## Neurospora crassa NCU00864 – TIM-barrel enzyme family protein

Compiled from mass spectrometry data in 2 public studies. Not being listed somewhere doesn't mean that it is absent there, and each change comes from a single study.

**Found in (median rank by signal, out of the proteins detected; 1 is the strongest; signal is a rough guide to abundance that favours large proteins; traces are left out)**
- conidia  rank 740 of 3600 (1 study)
- cultured cells  rank 990 of 3600 (1 study)
- mycelium  rank 1400 of 3600 (1 study)